Ig-like domain-containing protein (A0A0A0MY58) in Sus scrofa

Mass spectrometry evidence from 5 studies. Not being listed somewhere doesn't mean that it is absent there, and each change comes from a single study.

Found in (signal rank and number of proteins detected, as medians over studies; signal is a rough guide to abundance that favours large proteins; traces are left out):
- proximal colon — rank 18 of 3500 (1 study)
- distal colon — rank 18 of 3200 (1 study)
- duodenum — rank 20 of 3500 (1 study)
- stomach pylorus — rank 19 of 3000 (1 study)
- cecum — rank 30 of 3500 (1 study)
- ileum — rank 37 of 3300 (1 study)
- stomach fundus — rank 51 of 2400 (1 study)
- jejunum — rank 120 of 3500 (1 study)
- oocytes — rank 110 of 1700 (1 study)
- pituitary gland — rank 240 of 6400 (1 study)

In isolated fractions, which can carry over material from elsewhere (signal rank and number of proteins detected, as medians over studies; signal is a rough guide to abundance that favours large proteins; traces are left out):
- milk, extracellular vesicles — rank 9 of 280 (1 study)
- gastric parietal cells, stimulation-associated vesicles — rank 110 of 2400 (1 study)
- gastric parietal cells, tubulovesicles — rank 110 of 2400 (1 study)